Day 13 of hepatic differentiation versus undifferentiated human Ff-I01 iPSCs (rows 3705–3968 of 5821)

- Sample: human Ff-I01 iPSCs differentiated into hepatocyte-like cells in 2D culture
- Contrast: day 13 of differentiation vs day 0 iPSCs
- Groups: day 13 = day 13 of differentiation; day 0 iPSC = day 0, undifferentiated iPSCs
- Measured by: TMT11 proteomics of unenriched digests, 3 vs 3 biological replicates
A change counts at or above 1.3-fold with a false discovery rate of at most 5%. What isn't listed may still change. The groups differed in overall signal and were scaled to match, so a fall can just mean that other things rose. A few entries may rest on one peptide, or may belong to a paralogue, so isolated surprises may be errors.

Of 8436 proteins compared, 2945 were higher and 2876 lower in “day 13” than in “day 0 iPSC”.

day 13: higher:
PIGG (GPI ethanolamine phosphate transferase 2) [E7EM50]: 2.2×, 3/3 agree; UBN1 (Ubinuclein-1) [Q9NPG3]: 2.2×, 3/3 agree; VDAC3 (Voltage-dependent anion-selective channel protein 3) [F5H740]: 2.2×, 3/3 agree; MVD (Diphosphomevalonate decarboxylase) [P53602]: 2.2×, 3/3 agree; ODR4 (Protein odr-4 homolog) [Q5SWX8]: 2.2×, 3/3 agree; ENDOD1 (Endonuclease domain-containing 1 protein) [O94919]: 2.2×, 3/3 agree; PCNX3 (Pecanex-like protein 3) [Q9H6A9]: 2.2×, 3/3 agree; CDC42SE2 (CDC42 small effector protein 2) [D6REL0]: 2.2×, 2/2 agree; FDX2 (Ferredoxin-2, mitochondrial) [Q6P4F2]: 2.2×, 3/3 agree; NAA60 (N-alpha-acetyltransferase 60) [I3L1B9]: 2.2×, 3/3 agree; ZBTB34 (Zinc finger and BTB domain-containing protein 34) [Q8NCN2]: 2.2×, 3/3 agree; GSN (Gelsolin) [P06396]: 2.2×, 3/3 agree; NEU3 (Sialidase-3) [Q9UQ49]: 2.2×, 2/2 agree; CHCHD6 (MICOS complex subunit MIC25) [J3QTA6]: 2.2×, 3/3 agree; FNIP1 (Folliculin-interacting protein 1) [J3KNG8]: 2.2×, 2/2 agree; MDH2 (Malate dehydrogenase, mitochondrial) [P40926]: 2.2×, 3/3 agree; IDH3A (Isocitrate dehydrogenase [NAD] subunit alpha, mitochondrial) [P50213]: 2.2×, 3/3 agree; NFS1 (Cysteine desulfurase) [Q9Y697]: 2.2×, 3/3 agree; ITPR2 (Inositol 1,4,5-trisphosphate-gated calcium channel ITPR2) [Q14571]: 2.2×, 3/3 agree; ABCA7 (Phospholipid-transporting ATPase ABCA7) [Q8IZY2]: 2.2×, 3/3 agree; DNAJB11 [F5GXK8]: 2.2×, 3/3 agree; RAB10 (Ras-related protein Rab-10) [P61026]: 2.2×, 3/3 agree; SEC24A (Protein transport protein Sec24A) [O95486]: 2.2×, 3/3 agree; MPV17L2 (Mpv17-like protein 2) [M0QYH5]: 2.2×, 2/2 agree; RALA (Ras-related protein Ral-A) [P11233]: 2.2×, 3/3 agree; ATP11C (Phospholipid-transporting ATPase IG) [Q8NB49]: 2.2×, 3/3 agree.
SPTY2D1 (Protein SPT2 homolog) [Q68D10]: 2.2×, 3/3 agree; CHST12 (Carbohydrate sulfotransferase 12) [Q9NRB3]: 2.2×, 3/3 agree; MACO1 (Macoilin) [Q8N5G2]: 2.2×, 3/3 agree; NAT14 (Probable N-acetyltransferase 14) [Q8WUY8]: 2.2×, 3/3 agree; FLOT2 (Flotillin-2) [Q14254]: 2.2×, 3/3 agree; CCNYL1 (Cyclin-Y-like protein 1) [Q8N7R7]: 2.2×, 3/3 agree; TMEM41B (Transmembrane protein 41B) [E9PJ42]: 2.2×, 2/2 agree; RAP2B (Ras-related protein Rap-2b) [P61225]: 2.2×, 3/3 agree; RXRA (Retinoic acid receptor RXR-alpha) [P19793]: 2.2×, 3/3 agree; ZBTB7B (Zinc finger and BTB domain-containing protein 7B) [O15156]: 2.2×, 3/3 agree; CLYBL (Citramalyl-CoA lyase, mitochondrial) [Q8N0X4]: 2.2×, 3/3 agree; SEC23A (Protein transport protein Sec23A) [F5H365]: 2.2×, 3/3 agree; NFXL1 (NF-X1-type zinc finger protein NFXL1) [Q6ZNB6]: 2.2×, 3/3 agree; VRK2 (Serine/threonine-protein kinase VRK2) [Q86Y07]: 2.2×, 3/3 agree; ATXN7 (Ataxin-7) [O15265]: 2.2×, 3/3 agree; GULP1 (PTB domain-containing engulfment adapter protein 1) [Q9UBP9]: 2.2×, 3/3 agree; BORCS7 (BLOC-1-related complex subunit 7) [Q96B45]: 2.2×, 3/3 agree; HTATIP2 (Protein HTATIP2) [Q9BUP3]: 2.2×, 3/3 agree; ACAT1 (Acetyl-CoA acetyltransferase, mitochondrial) [P24752]: 2.2×, 3/3 agree; BNIP1 (Vesicle transport protein SEC20) [Q12981]: 2.2×, 3/3 agree; ANXA5 (Annexin A5) [P08758]: 2.2×, 3/3 agree; SUCLA2 (Succinyl-CoA ligase) [F5GXC8]: 2.2×, 3/3 agree; ADAMTS9 (A disintegrin and metalloproteinase with thrombospondin motifs 9) [Q9P2N4]: 2.2×, 3/3 agree; LIFR (Leukemia inhibitory factor receptor) [P42702]: 2.2×, 3/3 agree; PIGT (GPI-anchor transamidase component PIGT) [Q969N2]: 2.2×, 3/3 agree; ZNF592 (Zinc finger protein 592) [Q92610]: 2.2×, 3/3 agree.
NMNAT1 (Nicotinamide/nicotinic acid mononucleotide adenylyltransferase 1) [Q9HAN9]: 2.2×, 3/3 agree; PDHA1 (Pyruvate dehydrogenase E1 component subunit alpha, somatic form, mitochondrial) [P08559]: 2.2×, 3/3 agree; ATP5ME (ATP synthase F(0) complex subunit e, mitochondrial) [P56385]: 2.2×, 3/3 agree; ANTKMT (Adenine nucleotide translocase lysine N-methyltransferase) [Q9BQD7]: 2.2×, 3/3 agree; CCDC90B (Coiled-coil domain-containing protein 90B, mitochondrial) [Q9GZT6]: 2.2×, 3/3 agree; SECISBP2L (Selenocysteine insertion sequence-binding protein 2-like) [Q93073]: 2.2×, 3/3 agree; MINPP1 (Multiple inositol polyphosphate phosphatase 1) [Q9UNW1]: 2.2×, 3/3 agree; GNAQ (Guanine nucleotide-binding protein G(q) subunit alpha) [P50148]: 2.2×, 3/3 agree; SAR1A (Small COPII coat GTPase SAR1A) [Q9NR31]: 2.2×, 3/3 agree; PPM1H (Protein phosphatase 1H) [Q9ULR3]: 2.2×, 3/3 agree; RIPK4 (Receptor-interacting serine/threonine-protein kinase 4) [P57078]: 2.2×, 3/3 agree; TRADD (Tumor necrosis factor receptor type 1-associated DEATH domain protein) [Q15628]: 2.2×, 3/3 agree; PTPRA (Receptor-type tyrosine-protein phosphatase) [J3KP22]: 2.2×, 3/3 agree; ACOT8 (Acyl-coenzyme A thioesterase 8) [O14734]: 2.2×, 3/3 agree; NEK6 (Serine/threonine-protein kinase Nek6) [Q5TBG1]: 2.2×, 3/3 agree; PIGQ (Phosphatidylinositol N-acetylglucosaminyltransferase subunit Q) [Q9BRB3]: 2.2×, 3/3 agree; PRNP (Major prion protein) [A2A2V1]: 2.2×, 3/3 agree; CASP10 (Caspase-10) [Q92851]: 2.2×, 2/2 agree; MACROD1 (ADP-ribose glycohydrolase MACROD1) [Q9BQ69]: 2.2×, 3/3 agree; NUDT6 (Nucleoside diphosphate-linked moiety X motif 6) [P53370]: 2.2×, 3/3 agree; RAB4B (Ras-related protein Rab-4B) [P61018]: 2.2×, 3/3 agree; MCFD2 (Multiple coagulation factor deficiency protein 2) [Q8NI22]: 2.2×, 3/3 agree; PI4KA (Phosphatidylinositol 4-kinase alpha) [J3KN10]: 2.2×, 3/3 agree; SOWAHC (Ankyrin repeat domain-containing protein SOWAHC) [Q53LP3]: 2.2×, 3/3 agree; ATP11B (Phospholipid-transporting ATPase IF) [Q9Y2G3]: 2.2×, 3/3 agree; ABHD13 (Protein ABHD13) [Q7L211]: 2.2×, 3/3 agree.
SLMAP (Sarcolemmal membrane-associated protein) [Q14BN4]: 2.2×, 3/3 agree; TMOD3 (Tropomodulin-3) [Q9NYL9]: 2.2×, 3/3 agree; AURKAIP1 (Small ribosomal subunit protein mS38) [Q9NWT8]: 2.2×, 3/3 agree; PI4K2A (Phosphatidylinositol 4-kinase type 2-alpha) [Q9BTU6]: 2.2×, 3/3 agree; NDUFB8 (NADH dehydrogenase [ubiquinone] 1 beta subcomplex subunit 8, mitochondrial) [O95169]: 2.2×, 3/3 agree; SYNJ2BP (Synaptojanin-2-binding protein) [P57105]: 2.2×, 3/3 agree; COX6C (Cytochrome c oxidase subunit 6C) [P09669]: 2.2×, 3/3 agree; PPTC7 (Protein phosphatase PTC7 homolog) [Q8NI37]: 2.2×, 3/3 agree; SPPL2B (Signal peptide peptidase-like 2B) [Q8TCT7]: 2.1×, 3/3 agree; RCN2 (Reticulocalbin-2) [Q14257]: 2.1×, 3/3 agree; EMC2 (ER membrane protein complex subunit 2) [Q15006]: 2.1×, 3/3 agree; LRATD2 (Protein LRATD2) [Q96KN1]: 2.1×, 3/3 agree; SPATA20 (Spermatogenesis-associated protein 20) [Q8TB22]: 2.1×, 3/3 agree; TNRC18 (Trinucleotide repeat-containing gene 18 protein) [H9KVB4]: 2.1×, 3/3 agree; CLDND1 (Claudin domain-containing protein 1) [D6RIU2]: 2.1×, 3/3 agree; NT5DC3 (5'-nucleotidase domain-containing protein 3) [Q86UY8]: 2.1×, 3/3 agree; IARS2 (Isoleucine--tRNA ligase, mitochondrial) [Q9NSE4]: 2.1×, 3/3 agree; PDHX (Pyruvate dehydrogenase protein X component, mitochondrial) [O00330]: 2.1×, 3/3 agree; CENPV (Centromere protein V) [Q7Z7K6]: 2.1×, 3/3 agree; ACADVL (Very long-chain specific acyl-CoA dehydrogenase, mitochondrial) [P49748]: 2.1×, 3/3 agree; EEPD1 (Endonuclease/exonuclease/phosphatase family domain-containing protein 1) [Q7L9B9]: 2.1×, 3/3 agree; COA6 (Cytochrome c oxidase assembly factor 6 homolog) [Q5JTJ3]: 2.1×, 3/3 agree; NENF (Neudesin) [Q9UMX5]: 2.1×, 3/3 agree; AGK (Acylglycerol kinase, mitochondrial) [Q53H12]: 2.1×, 3/3 agree; KLHL36 (Kelch-like protein 36) [Q8N4N3]: 2.1×, 3/3 agree; PBLD (Phenazine biosynthesis-like domain-containing protein) [P30039]: 2.1×, 3/3 agree.
CDS2 (Phosphatidate cytidylyltransferase 2) [O95674]: 2.1×, 3/3 agree; CHMP6 (Charged multivesicular body protein 6) [I3L4A1]: 2.1×, 3/3 agree; TOMM5 (Mitochondrial import receptor subunit TOM5 homolog) [Q8N4H5]: 2.1×, 3/3 agree; LRP6 (Low-density lipoprotein receptor-related protein 6) [F5H7J9]: 2.1×, 3/3 agree; AGTRAP (Type-1 angiotensin II receptor-associated protein) [Q6RW13]: 2.1×, 3/3 agree; ARLN (Sarcoplasmic/endoplasmic reticulum calcium ATPase regulator ARLN) [Q8WVX3]: 2.1×, 3/3 agree; NAIP (Baculoviral IAP repeat-containing protein 1) [E7EQW0]: 2.1×, 3/3 agree; CPEB4 (Cytoplasmic polyadenylation element-binding protein 4) [E5RJM0]: 2.1×, 3/3 agree; ZFHX3 (Zinc finger homeobox protein 3) [Q15911]: 2.1×, 2/2 agree; RPL37 (Large ribosomal subunit protein eL37) [P61927]: 2.1×, 3/3 agree; C19orf25 (UPF0449 protein C19orf25) [Q9UFG5]: 2.1×, 3/3 agree; KDM6B (Lysine-specific demethylase 6B) [O15054]: 2.1×, 3/3 agree; ZDHHC18 (Palmitoyltransferase ZDHHC18) [Q9NUE0]: 2.1×, 3/3 agree; LIPA (Lysosomal acid lipase/cholesteryl ester hydrolase) [P38571]: 2.1×, 3/3 agree; ALG12 (Dol-P-Man:Man(7)GlcNAc(2)-PP-Dol alpha-1,6-mannosyltransferase) [Q9BV10]: 2.1×, 3/3 agree; RAB11FIP4 (Rab11 family-interacting protein 4) [Q86YS3]: 2.1×, 3/3 agree; HVCN1 (Voltage-gated hydrogen channel 1) [Q96D96]: 2.1×, 3/3 agree; ATP13A3 (Polyamine-transporting ATPase 13A3) [Q9H7F0]: 2.1×, 3/3 agree; GOLGA7 (Golgin subfamily A member 7) [Q7Z5G4]: 2.1×, 3/3 agree; H3BN98 (40S ribosomal protein S15a): 2.1×, 3/3 agree; CCDC93 (Coiled-coil domain-containing protein 93) [F8W9X7]: 2.1×, 3/3 agree; EOGT (EGF domain-specific O-linked N-acetylglucosamine transferase) [Q5NDL2]: 2.1×, 3/3 agree; C11orf57 (NKAP domain containing 1) [E9PQL5]: 2.1×, 3/3 agree; HSD17B10 (3-hydroxyacyl-CoA dehydrogenase type-2) [Q99714]: 2.1×, 3/3 agree; ATP5F1EP2 (ATP synthase subunit epsilon-like protein, mitochondrial) [Q5VTU8]: 2.1×, 3/3 agree; TLNRD1 (Talin rod domain-containing protein 1) [Q9H1K6]: 2.1×, 3/3 agree.
NDUFB7 (NADH dehydrogenase [ubiquinone] 1 beta subcomplex subunit 7) [P17568]: 2.1×, 3/3 agree; NUBPL (Iron-sulfur cluster transfer protein NUBPL) [Q8TB37]: 2.1×, 3/3 agree.

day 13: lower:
JADE1 (Protein Jade-1) [Q6IE81]: 1.9×, 3/3 agree; NSMCE3 (Non-structural maintenance of chromosomes element 3 homolog) [Q96MG7]: 1.9×, 3/3 agree; NUP107 (Nuclear pore complex protein Nup107) [P57740]: 1.9×, 3/3 agree; RPS15 (40S ribosomal protein S15) [K7EJ78]: 1.9×, 3/3 agree; GSK3B (Glycogen synthase kinase-3 beta) [P49841]: 1.9×, 3/3 agree; UBAP2L (Ubiquitin-associated protein 2-like) [Q14157]: 1.9×, 3/3 agree; THOC3 (THO complex subunit 3) [Q96J01]: 1.9×, 3/3 agree; PSMD13 (26S proteasome non-ATPase regulatory subunit 13) [Q9UNM6]: 1.9×, 3/3 agree; ZNF696 (Zinc finger protein 696) [Q9H7X3]: 1.9×, 3/3 agree; YBEY (Endoribonuclease YbeY) [P58557]: 1.9×, 3/3 agree; CHD1 (Chromodomain-helicase-DNA-binding protein 1) [O14646]: 1.8×, 3/3 agree; PPA1 (Inorganic pyrophosphatase) [Q15181]: 1.8×, 3/3 agree; MOB2 (MOB kinase activator 2) [Q70IA6]: 1.8×, 3/3 agree; SAP130 (Histone deacetylase complex subunit SAP130) [Q9H0E3]: 1.8×, 3/3 agree; ZC3H4 (Zinc finger CCCH domain-containing protein 4) [M0QY97]: 1.8×, 3/3 agree; RPL27 (Large ribosomal subunit protein eL27) [P61353]: 1.8×, 3/3 agree; RXRB (Retinoic acid receptor RXR-beta) [E9PK95]: 1.8×, 3/3 agree; DNMT3A (DNA (cytosine-5)-methyltransferase 3A) [Q9Y6K1]: 1.8×, 3/3 agree; CDC23 (Cell division cycle protein 23 homolog) [Q9UJX2]: 1.8×, 3/3 agree; DICER1 (Endoribonuclease Dicer) [Q9UPY3]: 1.8×, 3/3 agree; OTX2 (Homeobox protein OTX2) [P32243]: 1.8×, 3/3 agree; TRIM26 (Tripartite motif-containing protein 26) [Q12899]: 1.8×, 3/3 agree; SARS1 (Serine--tRNA ligase, cytoplasmic) [P49591]: 1.8×, 3/3 agree; VPS4A (Vacuolar protein sorting-associated protein 4A) [Q9UN37]: 1.8×, 3/3 agree; FOCAD (Focadhesin) [Q5VW36]: 1.8×, 3/3 agree.
RTRAF (RNA transcription, translation and transport factor protein) [Q9Y224]: 1.8×, 3/3 agree; PUS7L (Pseudouridylate synthase PUS7L) [Q9H0K6]: 1.8×, 3/3 agree; GATAD1 (GATA zinc finger domain-containing protein 1) [Q8WUU5]: 1.8×, 3/3 agree; UTP15 (U3 small nucleolar RNA-associated protein 15 homolog) [Q8TED0]: 1.8×, 3/3 agree; RACK1 (Small ribosomal subunit protein RACK1) [P63244]: 1.8×, 3/3 agree; FNTA (Protein farnesyltransferase/geranylgeranyltransferase type-1 subunit alpha) [P49354]: 1.8×, 3/3 agree; KCMF1 (E3 ubiquitin-protein ligase KCMF1) [Q9P0J7]: 1.8×, 3/3 agree; TUBGCP3 (Gamma-tubulin complex component 3) [Q96CW5]: 1.8×, 3/3 agree; XRCC5 (X-ray repair cross-complementing protein 5) [P13010]: 1.8×, 3/3 agree; NCAM1 (Neural cell adhesion molecule 1) [P13591]: 1.8×, 3/3 agree; XRCC6 (X-ray repair cross-complementing protein 6) [P12956]: 1.8×, 3/3 agree; PNPO (Pyridoxine-5'-phosphate oxidase) [Q9NVS9]: 1.8×, 3/3 agree; L3MBTL3 (Lethal(3)malignant brain tumor-like protein 3) [Q96JM7]: 1.8×, 3/3 agree; PEBP1 (Phosphatidylethanolamine-binding protein 1) [P30086]: 1.8×, 3/3 agree; ZNF746 (Zinc finger protein 746) [Q6NUN9]: 1.8×, 3/3 agree; NAA16 (N-alpha-acetyltransferase 16, NatA auxiliary subunit) [Q6N069]: 1.8×, 3/3 agree; RAI14 (Ankycorbin) [E7EMX7]: 1.8×, 3/3 agree; ICE2 (Little elongation complex subunit 2) [G3V0H6]: 1.8×, 2/2 agree; ASF1A (Histone chaperone ASF1A) [Q9Y294]: 1.8×, 3/3 agree; HEXIM2 (Protein HEXIM2) [Q96MH2]: 1.8×, 3/3 agree; ZBTB9 (Zinc finger and BTB domain-containing protein 9) [Q96C00]: 1.8×, 3/3 agree; PFDN1 (Prefoldin subunit 1) [O60925]: 1.8×, 3/3 agree; DUSP12 (Dual specificity protein phosphatase 12) [Q9UNI6]: 1.8×, 3/3 agree; TBP (TATA-box-binding protein) [P20226]: 1.8×, 3/3 agree; DDX5 (Probable ATP-dependent RNA helicase DDX5) [P17844]: 1.8×, 3/3 agree.
PDCD6IP (Programmed cell death 6-interacting protein) [Q8WUM4]: 1.8×, 3/3 agree; UBE2V1 (Ubiquitin-conjugating enzyme E2 variant 1) [Q13404]: 1.8×, 3/3 agree; NPM3 (Nucleoplasmin-3) [O75607]: 1.8×, 3/3 agree; SCAF1 (Splicing factor, arginine/serine-rich 19) [Q9H7N4]: 1.8×, 3/3 agree; SLX9 (Ribosome biogenesis protein SLX9 homolog) [Q9NSI2]: 1.8×, 3/3 agree; INO80C (INO80 complex subunit C) [K7EIY8]: 1.8×, 3/3 agree; CUL2 (Cullin-2) [Q13617]: 1.8×, 3/3 agree; CTTNBP2NL (CTTNBP2 N-terminal-like protein) [Q9P2B4]: 1.8×, 3/3 agree; DDX21 (Nucleolar RNA helicase 2) [Q9NR30]: 1.8×, 3/3 agree; RTFDC1 (Protein RTF2 homolog) [A8MSH5]: 1.8×, 3/3 agree; STK26 (Serine/threonine-protein kinase 26) [Q8NBY1]: 1.8×, 3/3 agree; PRDX2 (Peroxiredoxin-2) [P32119]: 1.8×, 3/3 agree; TNFRSF12A (Tumor necrosis factor receptor superfamily member 12A) [Q9NP84]: 1.8×, 2/2 agree; PFDN2 (Prefoldin subunit 2) [Q9UHV9]: 1.8×, 3/3 agree; MAML1 (Mastermind-like protein 1) [Q92585]: 1.8×, 3/3 agree; KCTD2 (BTB/POZ domain-containing protein KCTD2) [Q14681]: 1.8×, 3/3 agree; EIF3L (Eukaryotic translation initiation factor 3 subunit L) [B0QY89]: 1.8×, 3/3 agree; PGM2 (Phosphopentomutase) [Q96G03]: 1.8×, 3/3 agree; RNASEH1 (Ribonuclease H1) [O60930]: 1.8×, 3/3 agree; SIRT5 (NAD-dependent protein deacylase sirtuin-5, mitochondrial) [Q9NXA8]: 1.8×, 3/3 agree; TDP2 (Tyrosyl-DNA phosphodiesterase 2) [O95551]: 1.8×, 3/3 agree; RPS12 (Small ribosomal subunit protein eS12) [P25398]: 1.8×, 3/3 agree; XIAP (E3 ubiquitin-protein ligase XIAP) [P98170]: 1.8×, 3/3 agree; GTF2B (Transcription initiation factor IIB) [Q00403]: 1.8×, 3/3 agree; ITSN1 (Intersectin-1) [E9PD98]: 1.8×, 3/3 agree.
HAUS8 (HAUS augmin-like complex subunit 8) [Q9BT25]: 1.8×, 2/2 agree; EIF3E (Eukaryotic translation initiation factor 3 subunit E) [P60228]: 1.8×, 3/3 agree; POLR3F (DNA-directed RNA polymerase III subunit RPC6) [Q9H1D9]: 1.8×, 3/3 agree; MAOA (Amine oxidase [flavin-containing] A) [P21397]: 1.8×, 3/3 agree; AIMP2 (Aminoacyl tRNA synthase complex-interacting multifunctional protein 2) [Q13155]: 1.8×, 3/3 agree; TSR3 (18S rRNA aminocarboxypropyltransferase) [Q9UJK0]: 1.8×, 2/2 agree; METAP2 (Methionine aminopeptidase 2) [P50579]: 1.8×, 3/3 agree; NSUN2 (RNA cytosine C(5)-methyltransferase NSUN2) [Q08J23]: 1.8×, 3/3 agree; MID1 (E3 ubiquitin-protein ligase Midline-1) [O15344]: 1.8×, 3/3 agree; KDM5C (Lysine-specific demethylase 5C) [P41229]: 1.8×, 3/3 agree; UFC1 (Ubiquitin-fold modifier-conjugating enzyme 1) [Q9Y3C8]: 1.8×, 3/3 agree; MAP2K2 (Dual specificity mitogen-activated protein kinase kinase 2) [P36507]: 1.8×, 3/3 agree; HNRNPUL1 (Heterogeneous nuclear ribonucleoprotein U-like protein 1) [Q9BUJ2]: 1.8×, 3/3 agree; STK3 (Serine/threonine-protein kinase 3) [Q13188]: 1.8×, 3/3 agree; MMADHC (Methylmalonic aciduria and homocystinuria type D protein, mitochondrial) [F8WEC0]: 1.8×, 3/3 agree; FAM98B (Protein FAM98B) [Q52LJ0]: 1.8×, 3/3 agree; STAG2 (Cohesin subunit SA-2) [Q8N3U4]: 1.8×, 3/3 agree; PAFAH1B1 (Platelet-activating factor acetylhydrolase IB subunit beta) [P43034]: 1.8×, 3/3 agree; USP42 (Ubiquitin carboxyl-terminal hydrolase 42) [Q9H9J4]: 1.8×, 3/3 agree; ARL14EP (ARL14 effector protein) [Q8N8R7]: 1.8×, 3/3 agree; ALKBH4 (Alpha-ketoglutarate-dependent dioxygenase alkB homolog 4) [Q9NXW9]: 1.8×, 3/3 agree; ACAD8 (Isobutyryl-CoA dehydrogenase, mitochondrial) [Q9UKU7]: 1.8×, 3/3 agree; HDAC8 (Histone deacetylase 8) [Q9BY41]: 1.8×, 3/3 agree; PDCD10 (Programmed cell death protein 10) [C9J5C3]: 1.8×, 3/3 agree; CAST (Calpastatin) [E7ESM9]: 1.8×, 3/3 agree.
EIF3H (Eukaryotic translation initiation factor 3 subunit H) [B3KS98]: 1.8×, 3/3 agree; HDHD2 (Haloacid dehalogenase-like hydrolase domain-containing protein 2) [Q9H0R4]: 1.8×, 3/3 agree; SCAF8 (SR-related and CTD-associated factor 8) [Q9UPN6]: 1.8×, 3/3 agree; EIF6 (Eukaryotic translation initiation factor 6) [P56537]: 1.8×, 3/3 agree; NOL11 (Nucleolar protein 11) [Q9H8H0]: 1.8×, 3/3 agree; TAB1 (TGF-beta-activated kinase 1 and MAP3K7-binding protein 1) [Q15750]: 1.8×, 3/3 agree; CCDC12 (Coiled-coil domain-containing protein 12) [J3KR35]: 1.8×, 3/3 agree; GMFB (Glia maturation factor beta) [P60983]: 1.8×, 3/3 agree; PPP4R2 (Serine/threonine-protein phosphatase 4 regulatory subunit 2) [Q9NY27]: 1.8×, 3/3 agree; UEVLD (Ubiquitin-conjugating enzyme E2 variant 3) [Q8IX04]: 1.8×, 3/3 agree; NEDD8-MDP1 (Magnesium-dependent phosphatase 1) [E9PL57]: 1.8×, 3/3 agree; RNMT (mRNA cap guanine-N(7) methyltransferase) [O43148]: 1.8×, 3/3 agree; KPNA6 (Importin subunit alpha-7) [O60684]: 1.8×, 3/3 agree; AMMECR1 (Nuclear protein AMMECR1) [Q9Y4X0]: 1.8×, 3/3 agree; PSMD1 (26S proteasome non-ATPase regulatory subunit 1) [Q99460]: 1.8×, 3/3 agree; EIF2S1 (Eukaryotic translation initiation factor 2 subunit 1) [P05198]: 1.8×, 3/3 agree; BIRC6 (Dual E2 ubiquitin-conjugating enzyme/E3 ubiquitin-protein ligase BIRC6) [Q9NR09]: 1.8×, 3/3 agree; RNF31 (E3 ubiquitin-protein ligase RNF31) [Q96EP0]: 1.8×, 3/3 agree; GET3 (ATPase GET3) [O43681]: 1.8×, 3/3 agree; EIF4B (Eukaryotic translation initiation factor 4B) [E7EX17]: 1.8×, 3/3 agree; ZC3H10 (Zinc finger CCCH domain-containing protein 10) [Q96K80]: 1.8×, 3/3 agree; RTTN (Rotatin) [Q86VV8]: 1.8×, 3/3 agree; MTA1 (Metastasis-associated protein MTA1) [Q13330]: 1.8×, 3/3 agree; CTDSPL2 (CTD small phosphatase-like protein 2) [Q05D32]: 1.8×, 3/3 agree; EZH2 (Histone-lysine N-methyltransferase EZH2) [Q15910]: 1.8×, 3/3 agree.
SULT1A1 (Sulfotransferase 1A1) [P50225]: 1.8×, 3/3 agree; PRMT9 (Protein arginine N-methyltransferase 9) [Q6P2P2]: 1.8×, 3/3 agree; WDR70 (WD repeat-containing protein 70) [Q9NW82]: 1.8×, 3/3 agree; BABAM2 (BRISC and BRCA1-A complex member 2) [Q9NXR7]: 1.8×, 3/3 agree; SMAD4 (Mothers against decapentaplegic homolog) [K7EIU8]: 1.8×, 3/3 agree; PSMC3 (26S proteasome regulatory subunit 6A) [R4GNH3]: 1.8×, 3/3 agree; VGLL4 (Transcription cofactor vestigial-like protein 4) [E7EWF5]: 1.8×, 3/3 agree.